Ureidosuccinic acid

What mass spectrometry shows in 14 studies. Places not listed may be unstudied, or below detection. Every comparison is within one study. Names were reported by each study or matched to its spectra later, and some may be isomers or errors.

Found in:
K562 cells (Homo sapiens)  4 studies
cerebrospinal fluid (Mus musculus)  2 studies
HOG cells (Homo sapiens)  1 study
CAR-T cells (Homo sapiens)  1 study
SEM cells (Homo sapiens)  1 study
choroid plexus (Mus musculus)  1 study
blood plasma (Mus musculus)  1 study
right atrium (Rattus norvegicus)  1 study
adult female worms (Schistosoma mansoni)  1 study

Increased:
fresh cerebrospinal fluid of CD-1 mice vs fresh cerebrospinal fluid of adult CD-1 mice | embryonic (E14.5) CSF vs adult female CSF, both fresh | 9.1-fold (n=4)
fresh cerebrospinal fluid of CD-1 mice vs fresh cerebrospinal fluid of adult CD-1 mice | embryonic (E14.5) CSF vs adult male CSF, both fresh | 6.4-fold (n=4)
frozen cerebrospinal fluid of CD-1 mice vs frozen cerebrospinal fluid of adult CD-1 mice | embryonic (E14.5) CSF vs adult female CSF, both frozen | 11-fold (n=4)
frozen cerebrospinal fluid of CD-1 mice vs frozen cerebrospinal fluid of adult CD-1 mice | embryonic (E14.5) CSF vs adult male CSF, both frozen | 6-fold (n=4)
human HOG oligodendroglioma cells expressing empty vector | BAY 2402234 vs DMSO, in empty-vector cells | 140-fold (n=8)
human HOG oligodendroglioma cells expressing IDH1 R132H | BAY 2402234 vs DMSO, in IDH1 R132H cells | 100-fold (n=8)
whole 7-day-old zebrafish larvae | ndufs2-/- vs wild type | quantified only in ndufs2 mutant (n=3)
human NALM6 B-cell acute lymphoblastic leukemia cells | BCS copper chelation (6-8 days) vs vehicle | 190-fold (n=3)
right atrial tissue of ex vivo Langendorff-perfused rat hearts | 25 min ischemia with 30 min reperfusion vs non-ischemic control | 8.7-fold (n=3)
right atrial tissue of ex vivo Langendorff-perfused rat hearts | insulin pre-perfusion before ischemia and reperfusion vs ischemia and reperfusion without insulin | 4.4-fold (n=3)
human SEM leukemia cells | BCS vs vehicle | 41-fold (n=3)
human SEM leukemia cells expressing RFP | 50 uM BCS for 14 days vs vehicle, in RFP-expressing cells | 11-fold (n=3)
human SEM leukemia cells overexpressing AOX | 50 uM BCS for 14 days vs vehicle, in AOX-overexpressing cells | 3.9-fold (n=3)
human SEM leukemia cells | BCS vs vehicle | 12-fold (n=3)
human SEM B-cell acute lymphoblastic leukemia cells | BCS copper chelation (6-8 days) vs vehicle | 15-fold (n=3)
human SEM B-cell acute lymphoblastic leukemia cells | ADDA 5 complex IV inhibitor (24 h) vs vehicle | 1.6-fold (n=3)

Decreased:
human NALM6 B-cell acute lymphoblastic leukemia cells | ADDA 5 complex IV inhibitor (24 h) vs vehicle | 3.5-fold (n=3)
human SEM leukemia cells | BCS with CuCl2 rescue vs BCS alone | 29-fold (n=3)
human SEM leukemia cells overexpressing AOX vs human SEM leukemia cells expressing RFP | AOX overexpression vs RFP, both treated with 50 uM BCS | 68-fold (n=3)
human SEM leukemia cells | pyruvate and uridine supplementation vs none, both with 50 uM BCS | 7.7-fold (n=3)
human SEM leukemia cells | pyruvate and uridine vs vehicle | 16-fold (n=3)
human SEM B-cell acute lymphoblastic leukemia cells | 6-mercaptopurine (24 h) vs none, both with BCS | 1.8-fold (n=3)